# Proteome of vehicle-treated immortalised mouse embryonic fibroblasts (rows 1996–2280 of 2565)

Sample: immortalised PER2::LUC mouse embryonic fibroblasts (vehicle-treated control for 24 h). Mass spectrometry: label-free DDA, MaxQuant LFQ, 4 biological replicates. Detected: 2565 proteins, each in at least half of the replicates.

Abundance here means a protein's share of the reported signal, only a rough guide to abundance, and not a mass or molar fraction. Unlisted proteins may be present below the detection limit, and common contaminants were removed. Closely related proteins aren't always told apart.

| rank | symbol | share (ppm) | seen in |
| --- | --- | --- | --- |
| 1996 | Mrps9 | 45 | 4/4 |
| 1997 | Ppp5c | 45 | 4/4 |
| 1998 | Dr1 | 45 | 4/4 |
| 1999 | Wdr36 | 45 | 4/4 |
| 2000 | Mat2b | 45 | 4/4 |
| 2001 | Clcn5 | 45 | 4/4 |
| 2002 | Pccb | 45 | 4/4 |
| 2003 | Ahctf1 | 45 | 4/4 |
| 2004 | Magt1 | 45 | 4/4 |
| 2005 | Celf2 | 45 | 4/4 |
| 2006 | Gprc5a | 45 | 3/4 |
| 2007 | Xpot | 45 | 4/4 |
| 2008 | Ddhd2 | 45 | 4/4 |
| 2009 | Exosc7 | 45 | 3/4 |
| 2010 | Dhrs1 | 45 | 3/4 |
| 2011 | Snx18 | 44 | 4/4 |
| 2012 | Tuba4a | 44 | 4/4 |
| 2013 | Hmga1 | 44 | 4/4 |
| 2014 | Rabgap1 | 44 | 4/4 |
| 2015 | Dcaf13 | 44 | 4/4 |
| 2016 | Hbs1l | 44 | 4/4 |
| 2017 | Dysf | 44 | 4/4 |
| 2018 | Irf2bp1 | 44 | 4/4 |
| 2019 | Heatr1 | 44 | 4/4 |
| 2020 | Trmt1 | 44 | 4/4 |
| 2021 | Elac2 | 44 | 4/4 |
| 2022 | Prpf31 | 44 | 4/4 |
| 2023 | Ap1m1 | 44 | 3/4 |
| 2024 | Nt5e | 44 | 4/4 |
| 2025 | Cd2ap | 43 | 4/4 |
| 2026 | Ddx47 | 43 | 3/4 |
| 2027 | Xpo7 | 43 | 4/4 |
| 2028 | Foxk1 | 43 | 4/4 |
| 2029 | Dohh | 43 | 4/4 |
| 2030 | Baz1b | 43 | 4/4 |
| 2031 | Mxra8 | 43 | 4/4 |
| 2032 | Gemin5 | 43 | 4/4 |
| 2033 | Slc1a5 | 43 | 3/4 |
| 2034 | Psmb3 | 43 | 2/4 |
| 2035 | Ncapd2 | 43 | 3/4 |
| 2036 | Plod1 | 43 | 4/4 |
| 2037 | Prkaa1 | 43 | 3/4 |
| 2038 | Emg1 | 43 | 3/4 |
| 2039 | Rock2 | 43 | 4/4 |
| 2040 | Gss | 43 | 4/4 |
| 2041 | Washc1 | 43 | 4/4 |
| 2042 | Rrp12 | 43 | 4/4 |
| 2043 | Tmem11 | 42 | 4/4 |
| 2044 | Ap2a1 | 42 | 4/4 |
| 2045 | Fxr2 | 42 | 4/4 |
| 2046 | Denr | 42 | 4/4 |
| 2047 | Arsa | 42 | 4/4 |
| 2048 | Tm9sf2 | 42 | 3/4 |
| 2049 | Eif2b3 | 42 | 4/4 |
| 2050 | Lsm14a | 42 | 3/4 |
| 2051 | Rasa3 | 42 | 4/4 |
| 2052 | Mfap1b/Mfap1a | 42 | 4/4 |
| 2053 | Col6a2 | 42 | 3/4 |
| 2054 | Apmap | 42 | 4/4 |
| 2055 | Gcdh | 42 | 4/4 |
| 2056 | Dhrs4 | 42 | 3/4 |
| 2057 | Sntb2 | 42 | 4/4 |
| 2058 | Thoc1 | 42 | 4/4 |
| 2059 | Derl1 | 42 | 3/4 |
| 2060 | Adi1 | 42 | 4/4 |
| 2061 | Prkar2b | 42 | 4/4 |
| 2062 | Erbin | 42 | 4/4 |
| 2063 | Copg2 | 41 | 4/4 |
| 2064 | Ap3m1 | 41 | 3/4 |
| 2065 | Pxn | 41 | 4/4 |
| 2066 | Ppat | 41 | 4/4 |
| 2067 | Prcp | 41 | 4/4 |
| 2068 | Znf326 | 41 | 4/4 |
| 2069 | Lamc1 | 41 | 4/4 |
| 2070 | Pdlim2 | 41 | 4/4 |
| 2071 | Heatr3 | 41 | 4/4 |
| 2072 | Cul4b | 41 | 4/4 |
| 2073 | Mcfd2 | 41 | 3/4 |
| 2074 | Brd4 | 41 | 3/4 |
| 2075 | Mrps2 | 41 | 4/4 |
| 2076 | Larp7 | 41 | 4/4 |
| 2077 | Q9D937 | 41 | 4/4 |
| 2078 | Noc3l | 41 | 4/4 |
| 2079 | Dhx38 | 41 | 3/4 |
| 2080 | Klc1 | 40 | 4/4 |
| 2081 | Psme3ip1 | 40 | 4/4 |
| 2082 | Poglut3 | 40 | 2/4 |
| 2083 | Mrpl11 | 40 | 4/4 |
| 2084 | Psmb7 | 40 | 4/4 |
| 2085 | Stx12 | 40 | 4/4 |
| 2086 | Dvl2 | 40 | 3/4 |
| 2087 | Copz2 | 40 | 3/4 |
| 2088 | Mecp2 | 40 | 4/4 |
| 2089 | Aarsd1 | 40 | 4/4 |
| 2090 | Pdcl3 | 40 | 3/4 |
| 2091 | Tln2 | 40 | 4/4 |
| 2092 | Clptm1 | 40 | 3/4 |
| 2093 | Rfc4 | 40 | 4/4 |
| 2094 | Klhdc4 | 40 | 4/4 |
| 2095 | Cpsf1 | 40 | 4/4 |
| 2096 | Amacr | 40 | 4/4 |
| 2097 | Otud6b | 40 | 4/4 |
| 2098 | Mtfr1l | 40 | 4/4 |
| 2099 | Ciao2b | 40 | 4/4 |
| 2100 | Acaca | 40 | 4/4 |
| 2101 | Akr1e2 | 39 | 3/4 |
| 2102 | Afg3l2 | 39 | 4/4 |
| 2103 | Ndufs7 | 39 | 3/4 |
| 2104 | Arfgap2 | 39 | 4/4 |
| 2105 | Mrpl39 | 39 | 4/4 |
| 2106 | Rab11fip5 | 39 | 4/4 |
| 2107 | Rab9a | 39 | 3/4 |
| 2108 | Crnkl1 | 39 | 3/4 |
| 2109 | Tom1 | 39 | 3/4 |
| 2110 | Tjp2 | 39 | 3/4 |
| 2111 | Rad50 | 39 | 4/4 |
| 2112 | Ppil4 | 39 | 4/4 |
| 2113 | Aldh3a2 | 39 | 3/4 |
| 2114 | Pde12 | 39 | 4/4 |
| 2115 | Mlkl | 39 | 3/4 |
| 2116 | Strn | 39 | 4/4 |
| 2117 | Arhgef1 | 39 | 4/4 |
| 2118 | Ipo7 | 39 | 3/4 |
| 2119 | Dbt | 39 | 3/4 |
| 2120 | Tollip | 39 | 3/4 |
| 2121 | Gfer | 39 | 3/4 |
| 2122 | Q6PIU9 | 39 | 4/4 |
| 2123 | Acot13 | 39 | 2/4 |
| 2124 | Akt1 | 39 | 4/4 |
| 2125 | Clip1 | 39 | 4/4 |
| 2126 | Pc | 39 | 4/4 |
| 2127 | Ak5 | 39 | 3/4 |
| 2128 | Map7d1 | 38 | 4/4 |
| 2129 | Tsfm | 38 | 3/4 |
| 2130 | Rpp30 | 38 | 4/4 |
| 2131 | Eif2b4 | 38 | 4/4 |
| 2132 | Cdkn2aip | 38 | 4/4 |
| 2133 | Cdkn1b | 38 | 4/4 |
| 2134 | Git2 | 38 | 4/4 |
| 2135 | Nif3l1 | 38 | 3/4 |
| 2136 | Cks1b | 38 | 3/4 |
| 2137 | Ncoa5 | 38 | 4/4 |
| 2138 | Mrpl37 | 38 | 4/4 |
| 2139 | Asf1a/Asf1b | 38 | 3/4 |
| 2140 | Sh3pxd2b | 38 | 3/4 |
| 2141 | Far1 | 38 | 2/4 |
| 2142 | Klc2 | 38 | 3/4 |
| 2143 | Ckap5 | 38 | 4/4 |
| 2144 | Hspa14 | 38 | 3/4 |
| 2145 | Maged1 | 38 | 3/4 |
| 2146 | Tsg101 | 38 | 3/4 |
| 2147 | Ehd4 | 38 | 3/4 |
| 2148 | Eml4 | 38 | 3/4 |
| 2149 | Diablo | 38 | 3/4 |
| 2150 | Pcdhgc3 | 38 | 3/4 |
| 2151 | Nup37 | 38 | 4/4 |
| 2152 | Fam50a | 38 | 4/4 |
| 2153 | Ago2 | 38 | 4/4 |
| 2154 | Timm17b | 38 | 3/4 |
| 2155 | Qtrt1 | 38 | 3/4 |
| 2156 | Sri | 38 | 3/4 |
| 2157 | Axl | 37 | 3/4 |
| 2158 | Skic8 | 37 | 3/4 |
| 2159 | Dpp9 | 37 | 4/4 |
| 2160 | Polr2c | 37 | 4/4 |
| 2161 | Armc1 | 37 | 4/4 |
| 2162 | Akr1b8 | 37 | 3/4 |
| 2163 | Plcb3 | 37 | 4/4 |
| 2164 | Tbcd | 37 | 3/4 |
| 2165 | Thumpd1 | 37 | 4/4 |
| 2166 | Naa11 | 37 | 3/4 |
| 2167 | Mob1a | 37 | 4/4 |
| 2168 | Nemf | 37 | 4/4 |
| 2169 | Rpa3 | 37 | 4/4 |
| 2170 | Usp10 | 37 | 4/4 |
| 2171 | Lypla1 | 37 | 3/4 |
| 2172 | Psmd5 | 37 | 4/4 |
| 2173 | Atp6v1h | 37 | 2/4 |
| 2174 | Eps8 | 37 | 3/4 |
| 2175 | Msh6 | 37 | 3/4 |
| 2176 | Golga5 | 37 | 4/4 |
| 2177 | Ano10 | 37 | 3/4 |
| 2178 | Fblim1 | 37 | 4/4 |
| 2179 | Smad2/Smad3/Smad9 | 37 | 4/4 |
| 2180 | Mccc2 | 37 | 3/4 |
| 2181 | Mphosph10 | 36 | 4/4 |
| 2182 | Kirrel1 | 36 | 4/4 |
| 2183 | Ap3s1 | 36 | 4/4 |
| 2184 | Ndufs4 | 36 | 3/4 |
| 2185 | Dok1 | 36 | 4/4 |
| 2186 | Tns3 | 36 | 3/4 |
| 2187 | Kpna6 | 36 | 4/4 |
| 2188 | Nup88 | 36 | 4/4 |
| 2189 | Ptgfrn | 36 | 4/4 |
| 2190 | Cyb5r1 | 36 | 4/4 |
| 2191 | RTRAF | 36 | 2/4 |
| 2192 | Dnaja3 | 36 | 3/4 |
| 2193 | Cpe | 36 | 4/4 |
| 2194 | Ctbp2 | 36 | 4/4 |
| 2195 | Mtmr2 | 36 | 4/4 |
| 2196 | Taok1 | 36 | 3/4 |
| 2197 | Ado | 36 | 4/4 |
| 2198 | Acad8 | 36 | 4/4 |
| 2199 | Mrps14 | 36 | 3/4 |
| 2200 | Atp13a1 | 36 | 4/4 |
| 2201 | Slx9 | 35 | 3/4 |
| 2202 | Scrib | 35 | 4/4 |
| 2203 | Specc1 | 35 | 4/4 |
| 2204 | Mrpl2 | 35 | 4/4 |
| 2205 | Washc5 | 35 | 3/4 |
| 2206 | Galk2 | 35 | 4/4 |
| 2207 | Bcl2l13 | 35 | 4/4 |
| 2208 | Scfd1 | 35 | 4/4 |
| 2209 | Atp6v1f | 35 | 4/4 |
| 2210 | Rbm34 | 35 | 4/4 |
| 2211 | Tbl1x | 35 | 4/4 |
| 2212 | Ank2 | 35 | 3/4 |
| 2213 | Wdr70 | 35 | 3/4 |
| 2214 | Nol6 | 35 | 4/4 |
| 2215 | Nol7 | 35 | 4/4 |
| 2216 | Ythdf1 | 35 | 2/4 |
| 2217 | Lamtor3 | 35 | 2/4 |
| 2218 | Herc4 | 35 | 3/4 |
| 2219 | Luzp1 | 35 | 4/4 |
| 2220 | Cars2 | 35 | 3/4 |
| 2221 | Shc1 | 34 | 4/4 |
| 2222 | Gatad2b | 34 | 3/4 |
| 2223 | Wdr82 | 34 | 4/4 |
| 2224 | Impdh1 | 34 | 3/4 |
| 2225 | Pds5a | 34 | 4/4 |
| 2226 | Selenof | 34 | 4/4 |
| 2227 | Pon3 | 34 | 4/4 |
| 2228 | Ramac | 34 | 3/4 |
| 2229 | Akt1s1 | 34 | 3/4 |
| 2230 | Rpap3 | 34 | 4/4 |
| 2231 | Acadsb | 34 | 3/4 |
| 2232 | Nckap1 | 34 | 3/4 |
| 2233 | Gsk3a | 34 | 3/4 |
| 2234 | Usp4 | 34 | 3/4 |
| 2235 | Mvd | 34 | 3/4 |
| 2236 | Mbd2 | 34 | 3/4 |
| 2237 | Dhx30 | 34 | 4/4 |
| 2238 | Lrpap1 | 34 | 4/4 |
| 2239 | Ddx10 | 34 | 3/4 |
| 2240 | Micos10 | 34 | 3/4 |
| 2241 | Mrpl14 | 33 | 4/4 |
| 2242 | Wdr74 | 33 | 4/4 |
| 2243 | Adgrl2 | 33 | 3/4 |
| 2244 | Dctn4 | 33 | 4/4 |
| 2245 | Stk3 | 33 | 2/4 |
| 2246 | Llgl1 | 33 | 4/4 |
| 2247 | Nsdhl | 33 | 3/4 |
| 2248 | Bicd2 | 33 | 4/4 |
| 2249 | Babam1 | 33 | 3/4 |
| 2250 | Trip11 | 33 | 3/4 |
| 2251 | Vps26b | 33 | 2/4 |
| 2252 | Rrp7a | 33 | 3/4 |
| 2253 | Ptcd3 | 33 | 3/4 |
| 2254 | Cpt1a | 33 | 3/4 |
| 2255 | Pcyt1a | 33 | 3/4 |
| 2256 | Pafah1b2 | 33 | 3/4 |
| 2257 | Hpcal1 | 33 | 4/4 |
| 2258 | Top2a | 33 | 4/4 |
| 2259 | Oxsr1 | 33 | 4/4 |
| 2260 | Yes1 | 33 | 2/4 |
| 2261 | Acy1 | 33 | 2/4 |
| 2262 | Usp8 | 33 | 4/4 |
| 2263 | Ncaph | 33 | 3/4 |
| 2264 | Sec16a | 33 | 4/4 |
| 2265 | Hip1 | 33 | 4/4 |
| 2266 | Capn6 | 33 | 3/4 |
| 2267 | Lig3 | 33 | 3/4 |
| 2268 | Stx8 | 32 | 4/4 |
| 2269 | Ifit1 | 32 | 4/4 |
| 2270 | Vars2 | 32 | 3/4 |
| 2271 | Exosc9 | 32 | 3/4 |
| 2272 | Cep170 | 32 | 4/4 |
| 2273 | Vps28 | 32 | 2/4 |
| 2274 | Ccdc22 | 32 | 4/4 |
| 2275 | Lmcd1 | 32 | 3/4 |
| 2276 | Zwint | 32 | 3/4 |
| 2277 | Nmral1 | 32 | 3/4 |
| 2278 | Ddr2 | 32 | 4/4 |
| 2279 | Arhgef7 | 32 | 4/4 |
| 2280 | Tecr | 32 | 2/4 |